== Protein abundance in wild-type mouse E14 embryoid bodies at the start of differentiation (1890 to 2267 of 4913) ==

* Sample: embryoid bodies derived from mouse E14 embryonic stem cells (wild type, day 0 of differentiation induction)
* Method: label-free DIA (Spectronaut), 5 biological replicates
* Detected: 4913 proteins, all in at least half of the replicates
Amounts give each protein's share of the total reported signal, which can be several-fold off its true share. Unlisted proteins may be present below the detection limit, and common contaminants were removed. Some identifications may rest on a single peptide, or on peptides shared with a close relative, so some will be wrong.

rank	gene_name	accession	protein_name	share (ppm)
1890	Srp9	P49962	Signal recognition particle 9 kDa protein	51
1891	Ubl4a	P21126	Ubiquitin-like protein 4A	51
1892	Fkbp10	Q61576	Peptidyl-prolyl cis-trans isomerase FKBP10	51
1893	Dlgap5	Q8K4R9	Disks large-associated protein 5	51
1894	Nt5c2	Q3V1L4	Cytosolic purine 5'-nucleotidase	51
1895	Gatd3	Q9D172	Glutamine amidotransferase-like class 1 domain-containing protein 3, mitochondrial	51
1896	Atp5mj	P56379	ATP synthase F(0) complex subunit j, mitochondrial	51
1897	Nup37	Q9CWU9	Nucleoporin Nup37	51
1898	Mybl2	P48972	Myb-related protein B	51
1899	Hmgb3	O54879	High mobility group protein B3	50
1900	Ctnnb1	Q02248	Catenin beta-1	50
1901	Gtf2f2	Q8R0A0	General transcription factor IIF subunit 2	50
1902	Chaf1b	Q9D0N7	Chromatin assembly factor 1 subunit B	50
1903	Sympk	Q80X82	Symplekin	50
1904	Clic4	Q9QYB1	Chloride intracellular channel protein 4	50
1905	Dhx36	Q8VHK9	ATP-dependent DNA/RNA helicase DHX36	50
1906	Exosc4	Q921I9	Exosome complex component RRP41	50
1907	Hdac2	P70288	Histone deacetylase 2	50
1908	Arih1	Q9Z1K5	E3 ubiquitin-protein ligase ARIH1	50
1909	Diaph1	O08808	Protein diaphanous homolog 1	50
1910	Wdtc1	Q80ZK9	WD and tetratricopeptide repeats protein 1	50
1911	Nucb1	Q02819	Nucleobindin-1	50
1912	Nup88	Q8CEC0	Nuclear pore complex protein Nup88	50
1913	Poglut1	Q8BYB9	Protein O-glucosyltransferase 1	50
1914	Anxa5	P48036	Annexin A5	50
1915	Gapvd1	Q6PAR5	GTPase-activating protein and VPS9 domain-containing protein 1	50
1916	Jade1	Q6ZPI0	Protein Jade-1	50
1917	Thoc6	Q5U4D9	THO complex subunit 6 homolog	50
1918	Exosc3	Q7TQK4	Exosome complex component RRP40	50
1919	Stk24	Q99KH8	Serine/threonine-protein kinase 24	50
1920	Atad1	Q9D5T0	Outer mitochondrial transmembrane helix translocase	49
1921	Serf2	P84102	Small EDRK-rich factor 2	49
1922	H1-0	P10922	Histone H1.0	49
1923	Syngr1	O55100	Synaptogyrin-1	49
1924	Acaca	Q5SWU9	Acetyl-CoA carboxylase 1	49
1925	Exosc10	P56960	Exosome complex component 10	49
1926	Seh1l	Q8R2U0	Nucleoporin SEH1	49
1927	Mrps34	Q9JIK9	Small ribosomal subunit protein mS34	49
1928	Rbm28	Q8CGC6	RNA-binding protein 28	49
1929	Tubb3	Q9ERD7	Tubulin beta-3 chain	49
1930	Bltp2	Q5SYL3	Bridge-like lipid transfer protein family member 2	49
1931	Shc4	Q6S5L9	SHC-transforming protein 4	49
1932	Mrpl9	Q99N94	Large ribosomal subunit protein bL9m	49
1933	Chd7	A2AJK6	Chromodomain-helicase-DNA-binding protein 7	49
1934	Txnl4a	P83877	Thioredoxin-like protein 4A	49
1935	Suz12	Q80U70	Polycomb protein Suz12	49
1936	Ddah2	Q99LD8	Putative hydrolase DDAH2	49
1937	Denr	Q9CQJ6	Density-regulated protein	49
1938	Rnf114	Q9ET26	E3 ubiquitin-protein ligase RNF114	49
1939	Rbbp5	Q8BX09	Retinoblastoma-binding protein 5	49
1940	Fto	Q8BGW1	Alpha-ketoglutarate-dependent dioxygenase FTO	49
1941	Pdcd4	Q61823	Programmed cell death protein 4	49
1942	Tle4	Q62441	Transducin-like enhancer protein 4	49
1943	Mlec	Q6ZQI3	Malectin	49
1944	Paip2	Q9D6V8	Polyadenylate-binding protein-interacting protein 2	49
1945	Trmt1	Q3TX08	tRNA (guanine(26)-N(2))-dimethyltransferase	48
1946	Nop9	Q8BMC4	Nucleolar protein 9	48
1947	Tsen34	Q8BMZ5	tRNA-splicing endonuclease subunit Sen34	48
1948	Coa7	Q921H9	Cytochrome c oxidase assembly factor 7	48
1949	Ech1	O35459	Delta(3,5)-Delta(2,4)-dienoyl-CoA isomerase, mitochondrial	48
1950	Unc119b	Q8C4B4	Protein unc-119 homolog B	48
1951	Cdc123	Q8CII2	Translation initiation factor eIF2 assembly protein	48
1952	Prune1	Q8BIW1	Exopolyphosphatase PRUNE1	48
1953	Dpysl3	Q62188	Dihydropyrimidinase-related protein 3	48
1954	Impa2	Q91UZ5	Inositol monophosphatase 2	48
1955	Vps25	Q9CQ80	Vacuolar protein-sorting-associated protein 25	48
1956	Cnih4	Q9CX13	Protein cornichon homolog 4	48
1957	Rfc1	P35601	Replication factor C subunit 1	48
1958	Ppp4r2	Q0VGB7	Serine/threonine-protein phosphatase 4 regulatory subunit 2	48
1959	Grcc10	O35127	Protein C10	48
1960	Znf638	Q61464	Zinc finger protein 638	47
1961	Ppig	A2AR02	Peptidyl-prolyl cis-trans isomerase G	47
1962	Exosc9	Q9JHI7	Exosome complex component RRP45	47
1963	Ap3d1	O54774	AP-3 complex subunit delta-1	47
1964	Galk2	Q68FH4	N-acetylgalactosamine kinase	47
1965	Ndufs8	Q8K3J1	NADH dehydrogenase [ubiquinone] iron-sulfur protein 8, mitochondrial	47
1966	Lss	Q8BLN5	Lanosterol synthase	47
1967	Creb1	Q01147	Cyclic AMP-responsive element-binding protein 1	47
1968	Ptgr1	Q91YR9	Prostaglandin reductase 1	47
1969	Trim25	Q61510	E3 ubiquitin/ISG15 ligase TRIM25	47
1970	Epm2aip1	Q8VEH5	EPM2A-interacting protein 1	47
1971	Mrps5	Q99N87	Small ribosomal subunit protein uS5m	47
1972	Adi1	Q99JT9	Acireductone dioxygenase	47
1973	Stk25	Q9Z2W1	Serine/threonine-protein kinase 25	47
1974	Psme4	Q5SSW2	Proteasome activator complex subunit 4	47
1975	Lamp1	P11438	Lysosome-associated membrane glycoprotein 1	47
1976	Slc7a3	P70423	Cationic amino acid transporter 3	47
1977	Pc	Q05920	Pyruvate carboxylase, mitochondrial	47
1978	Polr1d	P97304	DNA-directed RNA polymerases I and III subunit RPAC2	47
1979	Baz2a	Q91YE5	Bromodomain adjacent to zinc finger domain protein 2A	46
1980	Chek1	O35280	Serine/threonine-protein kinase Chk1	46
1981	Aar2	Q9D2V5	Protein AAR2 homolog	46
1982	Rybp	Q8CCI5	RING1 and YY1-binding protein	46
1983	Fundc2	Q9D6K8	FUN14 domain-containing protein 2	46
1984	Ppp1r12a	Q9DBR7	Protein phosphatase 1 regulatory subunit 12A	46
1985	Pgam5	Q8BX10	Serine/threonine-protein phosphatase PGAM5, mitochondrial	46
1986	Pipox	Q9D826	Peroxisomal sarcosine oxidase	46
1987	Yap1	P46938	Transcriptional coactivator YAP1	46
1988	Stk39	Q9Z1W9	STE20/SPS1-related proline-alanine-rich protein kinase	46
1989	Atp1b3	P97370	Sodium/potassium-transporting ATPase subunit beta-3	46
1990	Adpgk	Q8VDL4	ADP-dependent glucokinase	46
1991	Pcm1	Q9R0L6	Pericentriolar material 1 protein	46
1992	Ccnh	Q61458	Cyclin-H	46
1993	Sqstm1	Q64337	Sequestosome-1	46
1994	Ssr3	Q9DCF9	Translocon-associated protein subunit gamma	46
1995	Pygb	Q8CI94	Glycogen phosphorylase, brain form	46
1996	Ube2e2	Q91W82	Ubiquitin-conjugating enzyme E2 E2	46
1997	Nsa2	Q9CR47	Ribosome biogenesis protein NSA2 homolog	46
1998	Ppp4r1	Q8K2V1	Serine/threonine-protein phosphatase 4 regulatory subunit 1	45
1999	Asah1	Q9WV54	Acid ceramidase	45
2000	Qrich1	Q3UA37	Transcriptional regulator QRICH1	45
2001	Fabp5	Q05816	Fatty acid-binding protein 5	45
2002	Zmym2	Q9CU65	Zinc finger MYM-type protein 2	45
2003	Ehd4	Q9EQP2	EH domain-containing protein 4	45
2004	Gins2	Q9D600	DNA replication complex GINS protein PSF2	45
2005	Dnaja3	Q99M87	DnaJ homolog subfamily A member 3, mitochondrial	45
2006	Necap1	Q9CR95	Adaptin ear-binding coat-associated protein 1	45
2007	Dlg1	Q811D0	Disks large homolog 1	45
2008	Mrpl21	Q9D1N9	Large ribosomal subunit protein bL21m	45
2009	Tmod3	Q9JHJ0	Tropomodulin-3	45
2010	Coq5	Q9CXI0	2-methoxy-6-polyprenyl-1,4-benzoquinol methylase, mitochondrial	45
2011	Nol6	Q8R5K4	Nucleolar protein 6	45
2012	Kif15	Q6P9L6	Kinesin-like protein KIF15	45
2013	Prp4k	Q61136	Serine/threonine-protein kinase PRP4 homolog	45
2014	Bid	P70444	BH3-interacting domain death agonist	45
2015	Cep131	Q62036	Centrosomal protein of 131 kDa	45
2016	Degs1	O09005	Sphingolipid delta(4)-desaturase DES1	45
2017	Gabpa	Q00422	GA-binding protein alpha chain	45
2018	Rpap3	Q9D706	RNA polymerase II-associated protein 3	45
2019	Naa40	Q8VE10	N-alpha-acetyltransferase 40	45
2020	Gipc1	Q9Z0G0	PDZ domain-containing protein GIPC1	45
2021	Cmas	Q99KK2	N-acylneuraminate cytidylyltransferase	45
2022	Ubr4	A2AN08	E3 ubiquitin-protein ligase UBR4	45
2023	Arl6	O88848	ADP-ribosylation factor-like protein 6	44
2024	Trir	Q9D735	Telomerase RNA component interacting RNase	44
2025	Ppm1b	P36993	Protein phosphatase 1B	44
2026	Map2k2	Q63932	Dual specificity mitogen-activated protein kinase kinase 2	44
2027	Ppp6r1	Q7TSI3	Serine/threonine-protein phosphatase 6 regulatory subunit 1	44
2028	Mrpl50	Q8VDT9	Large ribosomal subunit protein mL50	44
2029	Champ1	Q8K327	Chromosome alignment-maintaining phosphoprotein 1	44
2030	Crebbp	P45481	Histone lysine acetyltransferase CREBBP	44
2031	Galm	Q8K157	Galactose mutarotase	44
2032	Atp13a1	Q9EPE9	Endoplasmic reticulum transmembrane helix translocase	44
2033	Ppp2cb	P62715	Serine/threonine-protein phosphatase 2A catalytic subunit beta isoform	44
2034	Ppic	P30412	Peptidyl-prolyl cis-trans isomerase C	44
2035	Crip2	Q9DCT8	Cysteine-rich protein 2	44
2036	Prkci	Q62074	Protein kinase C iota type	44
2037	Nup160	Q9Z0W3	Nuclear pore complex protein Nup160	44
2038	Smndc1	Q8BGT7	Survival of motor neuron-related-splicing factor 30	44
2039	Pwp1	Q99LL5	Periodic tryptophan protein 1 homolog	44
2040	Acadl	P51174	Long-chain specific acyl-CoA dehydrogenase, mitochondrial	44
2041	Adgrl2	Q8JZZ7	Adhesion G protein-coupled receptor L2	44
2042	Ctr9	Q62018	RNA polymerase-associated protein CTR9 homolog	44
2043	RtcA	Q9D7H3	RNA 3'-terminal phosphate cyclase	44
2044	Capns1	O88456	Calpain small subunit 1	44
2045	Otud4	B2RRE7	OTU domain-containing protein 4	44
2046	Tsc22d1	P62500	TSC22 domain family protein 1	44
2047	Cnot8	Q9D8X5	CCR4-NOT transcription complex subunit 8	44
2048	Mphosph10	Q810V0	U3 small nucleolar ribonucleoprotein protein MPP10	44
2049	Elp2	Q91WG4	Elongator complex protein 2	44
2050	Col18a1	P39061	Collagen alpha-1(XVIII) chain	44
2051	Ndufv1	Q91YT0	NADH dehydrogenase [ubiquinone] flavoprotein 1, mitochondrial	44
2052	Sltm	Q8CH25	SAFB-like transcription modulator	43
2053	Uqcrh	P99028	Cytochrome b-c1 complex subunit 6, mitochondrial	43
2054	Col4a1	P02463	Collagen alpha-1(IV) chain	43
2055	Dpm1	O70152	Dolichol-phosphate mannosyltransferase subunit 1	43
2056	Orc5	Q9WUV0	Origin recognition complex subunit 5	43
2057	Cwc22	Q8C5N3	Pre-mRNA-splicing factor CWC22 homolog	43
2058	Pmvk	Q9D1G2	Phosphomevalonate kinase	43
2059	Por	P37040	NADPH--cytochrome P450 reductase	43
2060	Rer1	Q9CQU3	Protein RER1	43
2061	Acyp1	P56376	Acylphosphatase-1	43
2062	Aatf	Q9JKX4	Protein AATF	43
2063	Brk1	Q91VR8	Protein BRICK1	43
2064	Armc8	Q9DBR3	Armadillo repeat-containing protein 8	43
2065	Pfkp	Q9WUA3	ATP-dependent 6-phosphofructokinase, platelet type	43
2066	Metap1	Q8BP48	Methionine aminopeptidase 1	43
2067	Ero1a	Q8R180	ERO1-like protein alpha	43
2068	Snrnp27	Q8K194	U4/U6.U5 small nuclear ribonucleoprotein 27 kDa protein	43
2069	Tm9sf4	Q8BH24	Transmembrane 9 superfamily member 4	43
2070	Gpc3	Q8CFZ4	Glypican-3	43
2071	Cds2	Q99L43	Phosphatidate cytidylyltransferase 2	43
2072	Capg	P24452	Macrophage-capping protein	43
2073	Pogz	Q8BZH4	Pogo transposable element with ZNF domain	42
2074	Pno1	Q9CPS7	RNA-binding protein PNO1	42
2075	Ptpn2	Q06180	Tyrosine-protein phosphatase non-receptor type 2	42
2076	Rpe	Q8VEE0	Ribulose-phosphate 3-epimerase	42
2077	C4b	P01029	Complement C4-B	42
2078	Orc2	Q60862	Origin recognition complex subunit 2	42
2079	Ube3a	O08759	Ubiquitin-protein ligase E3A	42
2080	Cstf1	Q99LC2	Cleavage stimulation factor subunit 1	42
2081	Sfr1	Q8BP27	Swi5-dependent recombination DNA repair protein 1 homolog	42
2082	Ube2z	Q3UE37	Ubiquitin-conjugating enzyme E2 Z	42
2083	Cks1b	P61025	Cyclin-dependent kinases regulatory subunit 1	42
2084	Paxbp1	P58501	PAX3- and PAX7-binding protein 1	42
2085	Gins3	Q9CY94	DNA replication complex GINS protein PSF3	42
2086	Ccdc25	Q78PG9	Coiled-coil domain-containing protein 25	42
2087	Hmox1	P14901	Heme oxygenase 1	42
2088	Lin7c	O88952	Protein lin-7 homolog C	42
2089	Cfap20	Q8BTU1	Cilia- and flagella-associated protein 20	42
2090	Bola1	Q9D8S9	BolA-like protein 1	42
2091	Ciao2b	Q9D187	Cytosolic iron-sulfur assembly component 2B	42
2092	Chmp5	Q9D7S9	Charged multivesicular body protein 5	42
2093	Acsl4	Q9QUJ7	Long-chain-fatty-acid--CoA ligase 4	42
2094	Crnkl1	P63154	Crooked neck-like protein 1	41
2095	Tbcc	Q8VCN9	Tubulin-specific chaperone C	41
2096	Spcs1	Q9D958	Signal peptidase complex subunit 1	41
2097	Sde2	Q8K1J5	Splicing regulator SDE2	41
2098	Ppcs	Q8VDG5	Phosphopantothenate--cysteine ligase	41
2099	Nosip	Q9D6T0	Nitric oxide synthase-interacting protein	41
2100	Gtf2f1	Q3THK3	General transcription factor IIF subunit 1	41
2101	Naf1	Q3UMQ8	H/ACA ribonucleoprotein complex non-core subunit NAF1	41
2102	Hnrnpll	Q921F4	Heterogeneous nuclear ribonucleoprotein L-like	41
2103	Asph	Q8BSY0	Aspartyl/asparaginyl beta-hydroxylase	41
2104	Fah	P35505	Fumarylacetoacetase	41
2105	Dbt	P53395	Lipoamide acyltransferase component of branched-chain alpha-keto acid dehydrogenase complex, mitochondrial	41
2106	Selenof	Q9ERR7	Selenoprotein F	41
2107	Unc45a	Q99KD5	Protein unc-45 homolog A	41
2108	Ireb2	Q811J3	Iron-responsive element-binding protein 2	41
2109	Smad2	Q62432	Mothers against decapentaplegic homolog 2	41
2110	Nol11	Q8BJW5	Nucleolar protein 11	41
2111	Ints11	Q9CWS4	Integrator complex subunit 11	41
2112	Eif2b4	Q61749	Translation initiation factor eIF2B subunit delta	41
2113	D8Ertd738e	Q8R1F0	Leydig cell tumor 10 kDa protein homolog	41
2114	Cbfb	Q08024	Core-binding factor subunit beta	41
2115	Yy1	Q00899	Transcriptional repressor protein YY1	41
2116	Hikeshi	Q9DD02	Protein Hikeshi	41
2117	Fnbp1l	Q8K012	Formin-binding protein 1-like	41
2118	Zmat2	Q9CPW7	Zinc finger matrin-type protein 2	41
2119	Atp6v1d	P57746	V-type proton ATPase subunit D	41
2120	Tor1aip2	Q9ER81	Torsin-1A-interacting protein 2, isoform IFRG15	41
2121	Polr2g	P62488	DNA-directed RNA polymerase II subunit RPB7	41
2122	Dhrs4	Q99LB2	Dehydrogenase/reductase SDR family member 4	41
2123	Tmx1	Q8VBT0	Thioredoxin-related transmembrane protein 1	41
2124	Fhl1	P97447	Four and a half LIM domains protein 1	41
2125	Abcb7	Q61102	Iron-sulfur clusters transporter ABCB7, mitochondrial	41
2126	Ppa2	Q91VM9	Inorganic pyrophosphatase 2, mitochondrial	41
2127	Eri1	Q7TMF2	3'-5' exoribonuclease 1	41
2128	Slc25a20	Q9Z2Z6	Mitochondrial carnitine/acylcarnitine carrier protein	40
2129	Eras	Q7TN89	GTPase ERas	40
2130	Dmtn	Q9WV69	Dematin	40
2131	Cisd2	Q9CQB5	CDGSH iron-sulfur domain-containing protein 2	40
2132	Adnp	Q9Z103	Activity-dependent neuroprotector homeobox protein	40
2133	Swap70	Q6A028	Switch-associated protein 70	40
2134	Pgpep1	Q9ESW8	Pyroglutamyl-peptidase 1	40
2135	Mrpl14	Q9D1I6	Large ribosomal subunit protein uL14m	40
2136	Mfap1	Q9CQU1	Microfibrillar-associated protein 1	40
2137	Eif2b2	Q99LD9	Translation initiation factor eIF2B subunit beta	40
2138	Ncln	Q8VCM8	BOS complex subunit NCLN	40
2139	Edc3	Q8K2D3	Enhancer of mRNA-decapping protein 3	40
2140	Drap1	Q9D6N5	Dr1-associated corepressor	40
2141	Mrpl39	Q9JKF7	Large ribosomal subunit protein mL39	40
2142	Mphosph8	Q3TYA6	M-phase phosphoprotein 8	40
2143	Ppp2r2d	Q925E7	Serine/threonine-protein phosphatase 2A 55 kDa regulatory subunit B delta isoform	40
2144	Gid8	Q9D7M1	Glucose-induced degradation protein 8 homolog	40
2145	Smarcad1	Q04692	SWI/SNF-related matrix-associated actin-dependent regulator of chromatin subfamily A containing DEAD/H box 1	40
2146	Hmbs	P22907	Porphobilinogen deaminase	40
2147	Gna13	P27601	Guanine nucleotide-binding protein subunit alpha-13	40
2148	Usp15	Q8R5H1	Ubiquitin carboxyl-terminal hydrolase 15	40
2149	Pgrmc2	Q80UU9	Membrane-associated progesterone receptor component 2	40
2150	Gtpbp1	O08582	GTP-binding protein 1	40
2151	Usp28	Q5I043	Ubiquitin carboxyl-terminal hydrolase 28	40
2152	Tiprl	Q8BH58	TIP41-like protein	40
2153	Lonp2	Q9DBN5	Lon protease homolog 2, peroxisomal	40
2154	Surf1	P09925	Surfeit locus protein 1	40
2155	Nanp	Q9CPT3	N-acylneuraminate-9-phosphatase	40
2156	Nfyb	P63139	Nuclear transcription factor Y subunit beta	40
2157	Yars2	Q8BYL4	Tyrosine--tRNA ligase, mitochondrial	40
2158	Ufl1	Q8CCJ3	E3 UFM1-protein ligase 1	40
2159	Ndufa9	Q9DC69	NADH dehydrogenase [ubiquinone] 1 alpha subcomplex subunit 9, mitochondrial	40
2160	Asl	Q91YI0	Argininosuccinate lyase	40
2161	Carnmt1	Q80UY1	Carnosine N-methyltransferase	40
2162	Exosc2	Q8VBV3	Exosome complex component RRP4	40
2163	Vac14	Q80WQ2	Protein VAC14 homolog	40
2164	Dna2	Q6ZQJ5	DNA replication ATP-dependent helicase/nuclease DNA2	40
2165	Wac	Q924H7	WW domain-containing adapter protein with coiled-coil	40
2166	Spc25	Q3UA16	Kinetochore protein Spc25	40
2167	Dcaf13	Q6PAC3	DDB1- and CUL4-associated factor 13	40
2168	Ctnna2	Q61301	Catenin alpha-2	40
2169	Asrgl1	Q8C0M9	Isoaspartyl peptidase/L-asparaginase	40
2170	Polr1f	Q78WZ7	DNA-directed RNA polymerase I subunit RPA43	39
2171	Bdh2	Q8JZV9	Dehydrogenase/reductase SDR family member 6	39
2172	Ahctf1	Q8CJF7	Protein ELYS	39
2173	Mms19	Q9D071	MMS19 nucleotide excision repair protein homolog	39
2174	Nepro	Q8R2U2	Nucleolus and neural progenitor protein	39
2175	Cpox	P36552	Oxygen-dependent coproporphyrinogen-III oxidase, mitochondrial	39
2176	Tma16	Q9CR02	Translation machinery-associated protein 16	39
2177	Hmox2	O70252	Heme oxygenase 2	39
2178	Myadm	O35682	Myeloid-associated differentiation marker	39
2179	Skic8	Q9ERF3	Superkiller complex protein 8	39
2180	Pde6d	O55057	Retinal rod rhodopsin-sensitive cGMP 3',5'-cyclic phosphodiesterase subunit delta	39
2181	Ptbp2	Q91Z31	Polypyrimidine tract-binding protein 2	39
2182	Dhcr24	Q8VCH6	Delta(24)-sterol reductase	39
2183	Rhot1	Q8BG51	Mitochondrial Rho GTPase 1	39
2184	Hint2	Q9D0S9	Adenosine 5'-monophosphoramidase HINT2	39
2185	Ephb4	P54761	Ephrin type-B receptor 4	39
2186	Rps19bp1	Q8C6B9	Active regulator of SIRT1	39
2187	Agfg1	Q8K2K6	Arf-GAP domain and FG repeat-containing protein 1	39
2188	Tbrg4	Q91YM4	FAST kinase domain-containing protein 4	39
2189	Uap1	Q91YN5	UDP-N-acetylhexosamine pyrophosphorylase	39
2190	Eml4	Q3UMY5	Echinoderm microtubule-associated protein-like 4	39
2191	Slx9	P58468	Ribosome biogenesis protein SLX9 homolog	39
2192	Tmed5	Q9CXE7	Transmembrane emp24 domain-containing protein 5	39
2193	Pex14	Q9R0A0	Peroxisomal membrane protein PEX14	39
2194	Thoc1	Q8R3N6	THO complex subunit 1	39
2195	Pef1	Q8BFY6	Peflin	39
2196	Hnrnpul1	Q8VDM6	Heterogeneous nuclear ribonucleoprotein U-like protein 1	39
2197	Fnta	Q61239	Protein farnesyltransferase/geranylgeranyltransferase type-1 subunit alpha	39
2198	Ctsl	P06797	Procathepsin L	39
2199	Spc24	Q9D083	Kinetochore protein Spc24	39
2200	Cdca3	Q99M54	Cell division cycle-associated protein 3	39
2201	Utp6	Q8VCY6	U3 small nucleolar RNA-associated protein 6 homolog	39
2202	Lgals1	P16045	Galectin-1	39
2203	Cnot2	Q8C5L3	CCR4-NOT transcription complex subunit 2	39
2204	Nsdhl	Q9R1J0	Sterol-4-alpha-carboxylate 3-dehydrogenase, decarboxylating	39
2205	Mrps28	Q9CY16	Small ribosomal subunit protein bS1m	39
2206	Ecpas	Q6PDI5	Proteasome adapter and scaffold protein ECM29	39
2207	Rbm12	Q8R4X3	RNA-binding protein 12	38
2208	Srbd1	Q497V5	S1 RNA-binding domain-containing protein 1	38
2209	Tsfm	Q9CZR8	Elongation factor Ts, mitochondrial	38
2210	Pcyox1	Q9CQF9	Prenylcysteine oxidase 1	38
2211	Gfpt2	Q9Z2Z9	Glutamine--fructose-6-phosphate aminotransferase [isomerizing] 2	38
2212	Psme3ip1	Q91WE2	PSME3-interacting protein	38
2213	Rraga	Q80X95	Ras-related GTP-binding protein A	38
2214	Tdp2	Q9JJX7	Tyrosyl-DNA phosphodiesterase 2	38
2215	Pdcd2	P46718	Programmed cell death protein 2	38
2216	Rab23	P35288	Ras-related protein Rab-23	38
2217	Wdr46	Q9Z0H1	WD repeat-containing protein 46	38
2218	Arl6ip1	Q9JKW0	ADP-ribosylation factor-like protein 6-interacting protein 1	38
2219	Nubp2	Q9R061	Cytosolic Fe-S cluster assembly factor NUBP2	38
2220	Racgap1	Q9WVM1	Rac GTPase-activating protein 1	38
2221	Apoo	Q9DCZ4	MICOS complex subunit Mic26	38
2222	Zw10	O54692	Centromere/kinetochore protein zw10 homolog	38
2223	Ncoa5	Q91W39	Nuclear receptor coactivator 5	38
2224	Golga4	Q91VW5	Golgin subfamily A member 4	38
2225	Ugdh	O70475	UDP-glucose 6-dehydrogenase	38
2226	Zbtb8os	Q505B7	Protein archease	38
2227	Ppp1r21	Q3TDD9	Protein phosphatase 1 regulatory subunit 21	38
2228	Pitpnb	P53811	Phosphatidylinositol transfer protein beta isoform	38
2229	Jag2	Q9QYE5	Protein jagged-2	38
2230	Dad1	P61804	Dolichyl-diphosphooligosaccharide--protein glycosyltransferase subunit DAD1	38
2231	Cwc15	Q9JHS9	Spliceosome-associated protein CWC15 homolog	38
2232	Ube2o	Q6ZPJ3	(E3-independent) E2 ubiquitin-conjugating enzyme UBE2O	38
2233	Gpd1l	Q3ULJ0	Glycerol-3-phosphate dehydrogenase 1-like protein	38
2234	Glrx5	Q80Y14	Glutaredoxin-related protein 5, mitochondrial	38
2235	Prkaca	P05132	cAMP-dependent protein kinase catalytic subunit alpha	38
2236	Yif1b	Q9CX30	Protein YIF1B	38
2237	Snx27	Q3UHD6	Sorting nexin-27	38
2238	Ddx51	Q6P9R1	ATP-dependent RNA helicase DDX51	38
2239	Rtf1	A2AQ19	RNA polymerase-associated protein RTF1 homolog	38
2240	Leo1	Q5XJE5	RNA polymerase-associated protein LEO1	38
2241	Csnk1e	Q9JMK2	Casein kinase I isoform epsilon	38
2242	Thoc3	Q8VE80	THO complex subunit 3	38
2243	Acot1	O55137	Acyl-coenzyme A thioesterase 1	38
2244	Pou2f1	P25425	POU domain, class 2, transcription factor 1	38
2245	Stt3b	Q3TDQ1	Dolichyl-diphosphooligosaccharide--protein glycosyltransferase subunit STT3B	37
2246	Apool	Q78IK4	MICOS complex subunit Mic27	37
2247	Cgn	P59242	Cingulin	37
2248	Eml2	Q7TNG5	Echinoderm microtubule-associated protein-like 2	37
2249	Rsrc2	A2RTL5	Arginine/serine-rich coiled-coil protein 2	37
2250	Eif1	P48024	Eukaryotic translation initiation factor 1	37
2251	Prpf38b	Q80SY5	Pre-mRNA-splicing factor 38B	37
2252	Chchd1	Q9CQA6	Small ribosomal subunit protein mS37	37
2253	Clpx	Q9JHS4	ATP-dependent clpX-like chaperone, mitochondrial	37
2254	Mtf2	Q02395	Metal-response element-binding transcription factor 2	37
2255	Ndufa10	Q99LC3	NADH dehydrogenase [ubiquinone] 1 alpha subcomplex subunit 10, mitochondrial	37
2256	Septin1	P42209	Septin-1	37
2257	Mrpl44	Q9CY73	Large ribosomal subunit protein mL44	37
2258	Slc7a1	Q09143	High affinity cationic amino acid transporter 1	37
2259	Cnpy3	Q9DAU1	Protein canopy homolog 3	37
2260	Aarsd1	Q3THG9	Alanyl-tRNA editing protein Aarsd1	37
2261	Nop14	Q8R3N1	Nucleolar protein 14	37
2262	Ppm1a	P49443	Protein phosphatase 1A	37
2263	Dnaaf5	B9EJR8	Dynein axonemal assembly factor 5	37
2264	Mlf2	Q99KX1	Myeloid leukemia factor 2	37
2265	Ndrg2	Q9QYG0	Protein NDRG2	37
2266	Praf2	Q9JIG8	PRA1 family protein 2	37
2267	Cit	P49025	Citron Rho-interacting kinase	37